5564039, Uncharacterized protein in Aedes aegypti

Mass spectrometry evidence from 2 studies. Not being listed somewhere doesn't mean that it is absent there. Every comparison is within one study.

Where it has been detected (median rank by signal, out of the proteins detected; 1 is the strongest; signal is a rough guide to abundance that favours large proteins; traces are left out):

adult female [no. 260 of 450 (1 study)]
Aag-2 cells (Aedes aegypti with Chikungunya virus) [no. 450 of 1300 (1 study)]
Aag-2 cells [no. 740 of 1400 (1 study)]

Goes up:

whole fourth-instar larvae of Aedes aegypti Rockefeller strain; 10 mM hemin for 24 h vs untreated: quantified only in Larvae hemin (n=3)